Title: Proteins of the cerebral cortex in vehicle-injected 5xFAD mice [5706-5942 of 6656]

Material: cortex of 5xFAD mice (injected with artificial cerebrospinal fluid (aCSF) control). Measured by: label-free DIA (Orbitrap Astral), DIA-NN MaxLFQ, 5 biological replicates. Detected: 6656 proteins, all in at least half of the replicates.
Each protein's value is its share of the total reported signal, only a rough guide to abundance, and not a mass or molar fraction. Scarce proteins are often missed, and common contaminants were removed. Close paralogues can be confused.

5706. Camkmt (Calmodulin-lysine N-methyltransferase) [Q3U2J5]; 3.6 ppm
5707. Nono (Non-POU domain-containing octamer-binding protein) [Q99K48]; 3.6 ppm, found in 4 of 5
5708. Tspan4 (Tetraspanin-4) [Q9DCK3]; 3.6 ppm
5709. Ccdc88a (Girdin) [Q5SNZ0]; 3.6 ppm
5710. Dennd11 (DENN domain-containing protein 11) [Q3UHG7]; 3.6 ppm
5711. Sgpp1 (Sphingosine-1-phosphate phosphatase 1) [Q9JI99]; 3.6 ppm
5712. C3ar1 (C3a anaphylatoxin chemotactic receptor) [O09047]; 3.6 ppm
5713. Sntg1 (Gamma-1-syntrophin) [Q925E1]; 3.6 ppm, found in 4 of 5
5714. Atg2a (Autophagy-related protein 2 homolog A) [Q6P4T0]; 3.5 ppm
5715. Max (Protein max) [P28574]; 3.5 ppm, found in 3 of 5
5716. Kdm5c (Lysine-specific demethylase 5C) [P41230]; 3.5 ppm
5717. Cdk17 (Cyclin-dependent kinase 17) [Q8K0D0]; 3.5 ppm, found in 4 of 5
5718. Gripap1 (GRIP1-associated protein 1) [Q8VD04]; 3.5 ppm
5719. Tmbim6 (Bax inhibitor 1) [Q9D2C7]; 3.5 ppm, found in 4 of 5
5720. Megf10 (Multiple epidermal growth factor-like domains protein 10) [Q6DIB5]; 3.5 ppm
5721. Rb1cc1 (RB1-inducible coiled-coil protein 1) [Q9ESK9]; 3.5 ppm
5722. Bicral (BRD4-interacting chromatin-remodeling complex-associated protein-like) [Q8CHH5]; 3.5 ppm
5723. Taf6l (TAF6-like RNA polymerase II p300/CBP-associated factor-associated factor 65 kDa subunit 6L) [Q8R2K4]; 3.5 ppm
5724. Adck2 (Uncharacterized aarF domain-containing protein kinase 2) [Q6NSR3]; 3.5 ppm
5725. Whr1 (Winged helix repair factor 1) [Q9JHN8]; 3.5 ppm
5726. Ctnnbl1 (Beta-catenin-like protein 1) [Q9CWL8]; 3.5 ppm
5727. Rabep2 (Rab GTPase-binding effector protein 2) [Q91WG2]; 3.5 ppm
5728. Dner (Delta and Notch-like epidermal growth factor-related receptor) [Q8JZM4]; 3.5 ppm
5729. Arhgap12 (Rho GTPase-activating protein 12) [Q8C0D4]; 3.5 ppm
5730. Slc4a3 (Anion exchange protein 3) [P16283]; 3.5 ppm
5731. Arl13b (ADP-ribosylation factor-like protein 13B) [Q640N2]; 3.5 ppm
5732. Rab11fip1 (Rab11 family-interacting protein 1) [Q9D620]; 3.5 ppm
5733. Ubap2 (Ubiquitin-associated protein 2) [Q91VX2]; 3.5 ppm
5734. Znf638 (Zinc finger protein 638) [Q61464]; 3.5 ppm, found in 4 of 5
5735. Ubxn6 (UBX domain-containing protein 6) [Q99PL6]; 3.5 ppm
5736. Slc35f3 (Solute carrier family 35 member F3) [Q1LZI2]; 3.5 ppm
5737. Pik3ip1 (Phosphoinositide-3-kinase-interacting protein 1) [Q7TMJ8]; 3.5 ppm
5738. Pcdh8 (Protocadherin-8) [Q7TSK3]; 3.5 ppm
5739. Mzb1 (Marginal zone B- and B1-cell-specific protein) [Q9D8I1]; 3.5 ppm, found in 3 of 5
5740. Papss1 (Bifunctional 3'-phosphoadenosine 5'-phosphosulfate synthase 1) [Q60967]; 3.5 ppm
5741. Rnase4 (Ribonuclease 4) [Q9JJH1]; 3.5 ppm
5742. Endou (Uridylate-specific endoribonuclease) [Q3V188]; 3.5 ppm
5743. Cnksr2 (Connector enhancer of kinase suppressor of ras 2) [Q80YA9]; 3.5 ppm
5744. Acaca (Acetyl-CoA carboxylase 1) [Q5SWU9]; 3.5 ppm
5745. Cyba (Cytochrome b-245 light chain) [Q61462]; 3.5 ppm, found in 3 of 5
5746. Clec7a (C-type lectin domain family 7 member A) [Q6QLQ4]; 3.5 ppm
5747. Islr (Immunoglobulin superfamily containing leucine-rich repeat protein) [Q6GU68]; 3.5 ppm
5748. Dph2 (2-(3-amino-3-carboxypropyl)histidine synthase subunit 2) [Q9CR25]; 3.5 ppm
5749. Tmem87b (Transmembrane protein 87B) [Q8BKU8]; 3.5 ppm, found in 4 of 5
5750. Rtf1 (RNA polymerase-associated protein RTF1 homolog) [A2AQ19]; 3.5 ppm
5751. Aff4 (AF4/FMR2 family member 4) [Q9ESC8]; 3.5 ppm
5752. Ift27 (Intraflagellar transport protein 27 homolog) [Q9D0P8]; 3.5 ppm
5753. Ccdc177 (Coiled-coil domain-containing protein 177) [Q3UHB8]; 3.5 ppm
5754. Pdp1 ([Pyruvate dehydrogenase [acetyl-transferring]]-phosphatase 1, mitochondrial) [Q3UV70]; 3.5 ppm, found in 4 of 5
5755. Col6a3 (Collagen, type VI, alpha 3) [E9PWQ3]; 3.5 ppm
5756. Usp38 (Ubiquitin carboxyl-terminal hydrolase 38) [Q8BW70]; 3.5 ppm
5757. Serpina6 (Corticosteroid-binding globulin) [Q06770]; 3.5 ppm, found in 4 of 5
5758. Cntnap5b (Contactin-associated protein like 5-2) [Q0V8T8]; 3.5 ppm, found in 4 of 5
5759. Cnot11 (CCR4-NOT transcription complex subunit 11) [Q9CWN7]; 3.5 ppm
5760. Ccne1 (G1/S-specific cyclin-E1) [Q61457]; 3.5 ppm
5761. Ndel1 (Nuclear distribution protein nudE-like 1) [Q9ERR1]; 3.4 ppm
5762. Msi1 (RNA-binding protein Musashi homolog 1) [Q61474]; 3.4 ppm
5763. Cntnap3 (Contactin associated protein-like 3) [E9PY62]; 3.4 ppm
5764. Clcn7 (H(+)/Cl(-) exchange transporter 7) [O70496]; 3.4 ppm
5765. Trhr (Thyrotropin-releasing hormone receptor) [P21761]; 3.4 ppm
5766. Masp1 (Mannan-binding lectin serine protease 1) [P98064]; 3.4 ppm
5767. Akr1c13 (Aldo-keto reductase family 1 member C13) [Q8VC28]; 3.4 ppm
5768. Usp31 (ubiquitinyl hydrolase 1) [E9Q6Y8]; 3.4 ppm
5769. Tro (Trophinin) [E9Q098]; 3.4 ppm
5770. Stk3 (Serine/threonine-protein kinase 3) [Q9JI10]; 3.4 ppm
5771. Poll (DNA polymerase lambda) [Q9QXE2]; 3.4 ppm, found in 4 of 5
5772. Pgk2 (Phosphoglycerate kinase 2) [P09041]; 3.4 ppm
5773. Mrpl43 (Large ribosomal subunit protein mL43) [Q99N89]; 3.4 ppm
5774. Thumpd2 (U6 snRNA (guanine-N(2))-methyltransferase THUMPD2) [Q9CZB3]; 3.4 ppm, found in 4 of 5
5775. Mvp (Major vault protein) [Q9EQK5]; 3.4 ppm
5776. Zfyve19 (Abscission/NoCut checkpoint regulator) [Q9DAZ9]; 3.4 ppm
5777. Fkbp7 (Peptidyl-prolyl cis-trans isomerase FKBP7) [O54998]; 3.4 ppm
5778. St3gal6 (Type 2 lactosamine alpha-2,3-sialyltransferase) [Q8VIB3]; 3.4 ppm
5779. Kdm3b (Lysine-specific demethylase 3B) [Q6ZPY7]; 3.4 ppm
5780. Ubr7 (Putative E3 ubiquitin-protein ligase UBR7) [Q8BU04]; 3.4 ppm
5781. Hecw2 (E3 ubiquitin-protein ligase HECW2) [Q6I6G8]; 3.4 ppm
5782. Dnph1 (5-hydroxymethyl-dUMP N-hydrolase) [Q80VJ3]; 3.4 ppm
5783. Htatsf1 (17S U2 SnRNP complex component HTATSF1) [Q8BGC0]; 3.4 ppm, found in 4 of 5
5784. Atp6v0a2 (V-type proton ATPase 116 kDa subunit a 2) [P15920]; 3.4 ppm
5785. Abcc1 (Multidrug resistance-associated protein 1) [O35379]; 3.4 ppm
5786. Notch2 (Neurogenic locus notch homolog protein 2) [O35516]; 3.4 ppm
5787. Cstf2t (Cleavage stimulation factor subunit 2 tau variant) [Q8C7E9]; 3.4 ppm
5788. Akap6 (A kinase (PRKA) anchor protein 6) [E9Q9K8]; 3.4 ppm, found in 4 of 5
5789. Nhsl3 (NHS-like protein 3) [A2A7S8]; 3.4 ppm
5790. Aqp1 (Aquaporin-1) [Q02013]; 3.4 ppm
5791. Rnaseh2b (Ribonuclease H2 subunit B) [Q80ZV0]; 3.4 ppm
5792. Snx8 (Sorting nexin-8) [Q8CFD4]; 3.4 ppm
5793. Mast4 (Microtubule-associated serine/threonine-protein kinase 4) [Q811L6]; 3.4 ppm
5794. Lyrm1 (LYR motif-containing protein 1) [Q9CQB7]; 3.4 ppm
5795. Hspg2 (Basement membrane-specific heparan sulfate proteoglycan core protein) [Q05793]; 3.3 ppm
5796. Gramd1b (Protein Aster-B) [Q80TI0]; 3.3 ppm
5797. Rabgap1l (Rab GTPase-activating protein 1-like) [A6H6A9]; 3.3 ppm
5798. Tox2 (TOX high mobility group box family member 2) [A2A472]; 3.3 ppm
5799. Efs (Embryonal Fyn-associated substrate) [Q64355]; 3.3 ppm
5800. Xrcc6 (X-ray repair cross-complementing protein 6) [P23475]; 3.3 ppm
5801. Mprip (Myosin phosphatase Rho-interacting protein) [P97434]; 3.3 ppm
5802. Mme (Neprilysin) [Q61391]; 3.3 ppm
5803. Gpr68 (G-protein coupled receptor 68) [Q8BFQ3]; 3.3 ppm, found in 4 of 5
5804. Mmp17 (Matrix metalloproteinase-17) [Q9R0S3]; 3.3 ppm
5805. Dennd5b (DENN domain-containing protein 5B) [A2RSQ0]; 3.3 ppm
5806. Akap13 (A-kinase anchor protein 13) [E9Q394]; 3.3 ppm
5807. Slc2a6 (Solute carrier family 2, facilitated glucose transporter member 6) [Q3UDF0]; 3.3 ppm
5808. Rasgrp2 (RAS guanyl-releasing protein 2) [Q9QUG9]; 3.3 ppm
5809. Cfb (Complement factor B) [P04186]; 3.3 ppm
5810. Psmg3 (Proteasome assembly chaperone 3) [Q9CZH3]; 3.3 ppm, found in 4 of 5
5811. Cwf19l1 (CWF19-like protein 1) [Q8CI33]; 3.3 ppm, found in 4 of 5
5812. Med22 (Mediator of RNA polymerase II transcription subunit 22) [Q62276]; 3.3 ppm
5813. Smarca5 (SWI/SNF-related matrix-associated actin-dependent regulator of chromatin subfamily A member 5) [Q91ZW3]; 3.3 ppm
5814. Copz2 (Coatomer subunit zeta-2) [Q9JHH9]; 3.3 ppm
5815. Thbs1 (Thrombospondin-1) [P35441]; 3.3 ppm, found in 3 of 5
5816. Klhl29 (Kelch-like protein 29) [Q80T74]; 3.3 ppm
5817. Cdc42ep5 (Cdc42 effector protein 5) [Q9Z0X0]; 3.3 ppm, found in 4 of 5
5818. Kti12 (Protein KTI12 homolog) [Q9D1R2]; 3.3 ppm
5819. Ifit2 (Interferon-induced protein with tetratricopeptide repeats 2) [Q64112]; 3.3 ppm
5820. Pvr (Poliovirus receptor) [Q8K094]; 3.3 ppm
5821. Trmt1 (tRNA (guanine(26)-N(2))-dimethyltransferase) [Q3TX08]; 3.3 ppm, found in 4 of 5
5822. Ndn (Necdin) [P25233]; 3.3 ppm
5823. Kics2 (KICSTOR subunit 2) [Q6P1I3]; 3.3 ppm
5824. Alg6 (Dolichyl pyrophosphate Man9GlcNAc2 alpha-1,3-glucosyltransferase) [Q3TAE8]; 3.3 ppm, found in 4 of 5
5825. Camk2d (Calcium/calmodulin-dependent protein kinase type II subunit delta) [Q6PHZ2]; 3.3 ppm
5826. Zhx3 (Zinc fingers and homeoboxes protein 3) [Q8C0Q2]; 3.3 ppm
5827. Prelid1 (PRELI domain-containing protein 1, mitochondrial) [Q8R107]; 3.3 ppm, found in 4 of 5
5828. Mtmr1 (Phosphatidylinositol-3-phosphate phosphatase MTMR1) [Q9Z2C4]; 3.3 ppm, found in 4 of 5
5829. N4bp1 (NEDD4-binding protein 1) [Q6A037]; 3.3 ppm
5830. Pomgnt2 (Protein O-linked-mannose beta-1,4-N-acetylglucosaminyltransferase 2) [Q8BW41]; 3.3 ppm, found in 4 of 5
5831. Impdh2 (Inosine-5'-monophosphate dehydrogenase 2) [P24547]; 3.2 ppm
5832. Kcnk1 (Potassium channel subfamily K member 1) [O08581]; 3.2 ppm, found in 3 of 5
5833. Psen1 (Presenilin-1) [P49769]; 3.2 ppm
5834. Acad11 (Acyl-CoA dehydrogenase family member 11) [Q80XL6]; 3.2 ppm
5835. Cbr2 (Carbonyl reductase [NADPH] 2) [P08074]; 3.2 ppm
5836. Ifngr2 (Ifngr2 protein) [Q63953]; 3.2 ppm
5837. Pcolce (Procollagen C-endopeptidase enhancer 1) [Q61398]; 3.2 ppm
5838. Dcaf6 (DDB1- and CUL4-associated factor 6) [Q9DC22]; 3.2 ppm
5839. Ahctf1 (Protein ELYS) [Q8CJF7]; 3.2 ppm
5840. Fv4 (Retrovirus-related Env polyprotein from Fv-4 locus) [P11370]; 3.2 ppm
5841. Slc11a2 (Natural resistance-associated macrophage protein 2) [P49282]; 3.2 ppm
5842. Pcdhgb6 (Protocadherin gamma B6) [Q91XX4]; 3.2 ppm
5843. Sybu (Syntabulin) [Q8BHS8]; 3.2 ppm
5844. Stard3 (StAR-related lipid transfer protein 3) [Q61542]; 3.2 ppm
5845. Sec23b (Protein transport protein Sec23B) [Q9D662]; 3.2 ppm
5846. Dcaf5 (DDB1- and CUL4-associated factor 5) [Q80T85]; 3.2 ppm, found in 4 of 5
5847. Mrps2 (Small ribosomal subunit protein uS2m) [Q924T2]; 3.2 ppm
5848. Scap (Sterol regulatory element-binding protein cleavage-activating protein) [Q6GQT6]; 3.2 ppm
5849. Prkdc (DNA-dependent protein kinase catalytic subunit) [P97313]; 3.2 ppm
5850. Glipr2 (Golgi-associated plant pathogenesis-related protein 1) [Q9CYL5]; 3.2 ppm
5851. Larp6 (La-related protein 6) [Q8BN59]; 3.2 ppm
5852. Agbl4 (Cytosolic carboxypeptidase 6) [Q09LZ8]; 3.2 ppm
5853. Mdga2 (MAM domain-containing glycosylphosphatidylinositol anchor protein 2) [P60755]; 3.2 ppm
5854. Trip4 (Activating signal cointegrator 1) [Q9QXN3]; 3.2 ppm
5855. Ptpdc1 (Protein tyrosine phosphatase domain-containing protein 1) [Q6NZK8]; 3.2 ppm
5856. Nt5e (5'-nucleotidase) [Q61503]; 3.2 ppm
5857. Cirbp (Cold-inducible RNA-binding protein) [P60824]; 3.2 ppm
5858. Rasa3 (Ras GTPase-activating protein 3) [Q60790]; 3.2 ppm
5859. H2-Aa (H-2 class II histocompatibility antigen, A-B alpha chain) [P14434]; 3.2 ppm
5860. Cc2d1a (Coiled-coil and C2 domain-containing protein 1A) [Q8K1A6]; 3.2 ppm
5861. Pnpla2 (Patatin-like phospholipase domain-containing protein 2) [Q8BJ56]; 3.2 ppm
5862. Alox5 (Polyunsaturated fatty acid 5-lipoxygenase) [P48999]; 3.2 ppm
5863. Tubal3 (Tubulin alpha chain-like 3) [Q3UX10]; 3.2 ppm
5864. Pcdhgb5 (Protocadherin gamma B5) [Q91XX5]; 3.2 ppm, found in 3 of 5
5865. Lyst (Lysosomal-trafficking regulator) [P97412]; 3.2 ppm
5866. Ttc4 (Tetratricopeptide repeat protein 4) [Q8R3H9]; 3.2 ppm
5867. Jup (Junction plakoglobin) [Q02257]; 3.2 ppm
5868. Dbr1 (Lariat debranching enzyme) [Q923B1]; 3.1 ppm
5869. Sbno1 (Protein strawberry notch homolog 1) [Q689Z5]; 3.1 ppm
5870. Fam91a1 (Protein FAM91A1) [Q3UVG3]; 3.1 ppm
5871. Fam120c (Constitutive coactivator of PPAR-gamma-like protein 2) [Q8C3F2]; 3.1 ppm
5872. Cd5 (T-cell surface glycoprotein CD5) [P13379]; 3.1 ppm
5873. Naa38 (N-alpha-acetyltransferase 38, NatC auxiliary subunit) [Q9D2U5]; 3.1 ppm
5874. Mrpl38 (Large ribosomal subunit protein mL38) [Q8K2M0]; 3.1 ppm
5875. Tjp2 (Tight junction protein 2) [Q9Z0U1]; 3.1 ppm
5876. Mcrip2 (MAPK regulated corepressor interacting protein 2) [Q9CQB2]; 3.1 ppm, found in 3 of 5
5877. Pcna (Proliferating cell nuclear antigen) [P17918]; 3.1 ppm
5878. Siglec1 (Sialoadhesin) [Q62230]; 3.1 ppm
5879. Kctd12b (Potassium channel tetramerisation domain containing 12b) [Q8C7J6]; 3.1 ppm
5880. Rin3 (Ras and Rab interactor 3) [P59729]; 3.1 ppm
5881. Rasa4 (Ras GTPase-activating protein 4) [Q6PFQ7]; 3.1 ppm
5882. Mrpl27 (Large ribosomal subunit protein bL27m) [Q99N92]; 3.1 ppm, found in 4 of 5
5883. Fn1 (Fibronectin) [P11276]; 3.1 ppm
5884. Znrd2 (Protein ZNRD2) [P56873]; 3.1 ppm
5885. Cherp (Calcium homeostasis endoplasmic reticulum protein) [Q8CGZ0]; 3.1 ppm
5886. Dtd2 (D-aminoacyl-tRNA deacylase 2) [Q8BHA3]; 3.1 ppm
5887. Slc4a1ap (Solute carrier family 4 (anion exchanger), member 1, adaptor protein) [E9PX68]; 3.1 ppm
5888. Emc9 (ER membrane protein complex subunit 9) [Q9DB76]; 3.1 ppm, found in 3 of 5
5889. Atpsckmt (ATP synthase subunit C lysine N-methyltransferase) [Q9D1Z3]; 3.1 ppm
5890. Mrpl23 (Large ribosomal subunit protein uL23m) [O35972]; 3.1 ppm
5891. Chrna4 (Neuronal acetylcholine receptor subunit alpha-4) [O70174]; 3.1 ppm
5892. Spry3 (Protein sprouty homolog 3) [Q3UUD2]; 3.1 ppm, found in 4 of 5
5893. Rpl13a (Large ribosomal subunit protein uL13) [P19253]; 3.1 ppm, found in 4 of 5
5894. Exd2 (Exonuclease 3'-5' domain-containing protein 2) [Q8VEG4]; 3.1 ppm
5895. Cacnb4 (Voltage-dependent L-type calcium channel subunit beta-4) [Q8R0S4]; 3.1 ppm
5896. Pals1 (Protein PALS1) [Q9JLB2]; 3.1 ppm
5897. Rora (Nuclear receptor ROR-alpha) [P51448]; 3.1 ppm
5898. Sike1 (Suppressor of IKBKE 1) [Q9CPR7]; 3.1 ppm
5899. Sgcz (Zeta-sarcoglycan) [Q8BX51]; 3 ppm
5900. Sash3 (SAM and SH3 domain-containing protein 3) [Q8K352]; 3 ppm
5901. Sf3b4 (Splicing factor 3B subunit 4) [Q8QZY9]; 3 ppm
5902. Rusc1 (AP-4 complex accessory subunit RUSC1) [Q8BG26]; 3 ppm
5903. Zfyve9 (Zinc finger FYVE domain-containing protein) [A2A8R0]; 3 ppm
5904. Calhm2 (Calcium homeostasis modulator protein 2) [Q8VEC4]; 3 ppm
5905. Pkp4 (Plakophilin-4) [Q68FH0]; 3 ppm
5906. Mto1 (5-taurinomethyluridine-[tRNA] synthase subunit MTO1, mitochondrial) [Q923Z3]; 3 ppm
5907. Bacc1 (BPTF-associated chromatin complex component 1) [Q9DCT6]; 3 ppm
5908. Arhgap45 (Rho GTPase-activating protein 45) [Q3TBD2]; 3 ppm, found in 3 of 5
5909. Fnbp4 (Formin-binding protein 4) [Q6ZQ03]; 3 ppm
5910. Dnajc3 (DnaJ homolog subfamily C member 3) [Q91YW3]; 3 ppm
5911. Pdlim2 (PDZ and LIM domain protein 2) [Q8R1G6]; 3 ppm
5912. Lgi3 (Leucine-rich repeat LGI family member 3) [Q8K406]; 3 ppm
5913. Yipf3 (Protein YIPF3) [Q3UDR8]; 3 ppm
5914. Kcnab1 (Voltage-gated potassium channel subunit beta-1) [P63143]; 3 ppm
5915. Actl6b (Actin-like protein 6B) [Q99MR0]; 3 ppm
5916. Cptp (Ceramide-1-phosphate transfer protein) [Q8BS40]; 3 ppm
5917. Lbhd2 (LBH domain containing 2) [G3UW55]; 3 ppm, found in 4 of 5
5918. Hnrnpc (Heterogeneous nuclear ribonucleoproteins C1/C2) [Q9Z204]; 3 ppm
5919. Kat7 (Histone acetyltransferase KAT7) [Q5SVQ0]; 3 ppm, found in 4 of 5
5920. Smco3 (Single-pass membrane and coiled-coil domain-containing protein 3) [Q8BQM7]; 3 ppm
5921. Nipbl (Nipped-B-like protein) [Q6KCD5]; 3 ppm, found in 4 of 5
5922. Elavl1 (ELAV-like protein 1) [P70372]; 3 ppm
5923. Cfap74 (Cilia- and flagella-associated protein 74) [Q3UY96]; 3 ppm
5924. Dleu7 (Leukemia-associated protein 7 homolog) [Q8CHZ8]; 3 ppm, found in 4 of 5
5925. Tenm2 (Teneurin-2) [Q9WTS5]; 3 ppm
5926. Sstr2 (Somatostatin receptor type 2) [P30875]; 3 ppm
5927. Bend6 (BEN domain-containing protein 6) [Q6PFX2]; 3 ppm
5928. Ccnh (Cyclin-H) [Q61458]; 3 ppm
5929. Ttbk2 (Tau-tubulin kinase 2) [Q3UVR3]; 3 ppm, found in 3 of 5
5930. Cfap54 (Cilia- and flagella-associated protein 54) [Q8C6S9]; 3 ppm, found in 4 of 5
5931. Fgfr2 (Fibroblast growth factor receptor 2) [P21803]; 3 ppm
5932. Ano6 (Anoctamin-6) [Q6P9J9]; 3 ppm
5933. Tmem178b (Transmembrane protein 178B) [A0A5F8MQ13]; 3 ppm, found in 4 of 5
5934. Kcnk2 (Potassium channel subfamily K member 2) [P97438]; 3 ppm
5935. Rpl18 (Large ribosomal subunit protein eL18) [P35980]; 3 ppm, found in 4 of 5
5936. Bag4 (BAG family molecular chaperone regulator 4) [Q8CI61]; 3 ppm
5937. Lpin2 (Phosphatidate phosphatase LPIN2) [Q99PI5]; 3 ppm
5938. Cx3cr1 (CX3C chemokine receptor 1) [Q9Z0D9]; 2.9 ppm
5939. Setd6 (N-lysine methyltransferase SETD6) [Q9CWY3]; 2.9 ppm
5940. Fgd6 (FYVE, RhoGEF and PH domain-containing protein 6) [Q69ZL1]; 2.9 ppm, found in 4 of 5
5941. Nudt22 (Uridine diphosphate glucose pyrophosphatase NUDT22) [Q9DD16]; 2.9 ppm, found in 4 of 5
5942. Tti1 (TELO2-interacting protein 1 homolog) [Q91V83]; 2.9 ppm